## Staphylococcus aureus copZ (Copper chaperone CopZ)

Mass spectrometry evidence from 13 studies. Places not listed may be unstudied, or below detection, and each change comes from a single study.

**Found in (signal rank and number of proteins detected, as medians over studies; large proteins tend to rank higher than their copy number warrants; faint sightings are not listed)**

- cultured cells | #780 of 1500 (8 studies, middle half 540 to 930)

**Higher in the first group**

- Staphylococcus aureus NCTC8325 cultures in Mueller-Hinton broth | stationary phase vs exponential phase | 4.5× (n=4)
- Staphylococcus aureus USA300 JE2 strains grown in Mueller-Hinton broth | monensin-resistant mutant 2 vs susceptible parent strain | 1.9× (n=2)
- Staphylococcus aureus NCTC 8325 cultures in exponential growth phase | 0.39 µM I16 vs DMSO, exponential phase | 6.1× (n=3)
- Staphylococcus aureus NCTC 8325 cultures in exponential growth phase | 3.13 µM I16 vs DMSO, exponential phase | 19× (n=3)
- Staphylococcus aureus NCTC 8325 cultures in stationary growth phase | 3.13 µM I16 vs DMSO, stationary phase | 8.6× (n=3)
- Staphylococcus aureus USA300 LAC wild-type cells grown in TSB | 500 µM 2,2-dipyridyl (6 h) vs untreated | 1.6× (n=3)
- Staphylococcus aureus USA300 Lac (JE2) cells | 6 µM L15 (5 h) vs DMSO | 2.2× (n=4)
- cells of Staphylococcus aureus USA300 LAC grown in TSB | 6 h vs 3 h of growth | 2× (n=4)
- cells of Staphylococcus aureus USA300 LAC grown in TSB | 16 h vs 3 h of growth | 2.9× (n=4)
- Staphylococcus aureus JE2 (MRSA) cultures grown on agar | growth in milk vs growth on bovine serum | 5.6× (n=5)

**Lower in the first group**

- Staphylococcus aureus USA300 JE2 transposon mutants grown overnight in Todd Hewitt broth | Stk1 (pknB) disruption vs control sdrE disruption | 1.9× (n=4)
- S. aureus Newman cultured in TSB | crizotinib (0.5x MIC, 2 h) vs untreated | 9.7× (n=3)
- Staphylococcus aureus USA300 JE2 strains grown in Mueller-Hinton broth | monensin-resistant mutant 3 vs susceptible parent strain | 2.1× (n=2)
- Staphylococcus aureus USA300 JE2 cultures in BHI broth | cefazolin (16 µg/mL) vs untreated | 20× (n=3)
- Staphylococcus aureus JE2 (MRSA) cultures grown on agar | growth on bovine serum vs growth on BHI | 18× (n=5)
- Staphylococcus aureus JE2 (MRSA) cultures grown on agar | growth in milk vs growth on BHI | 3.4× (n=5)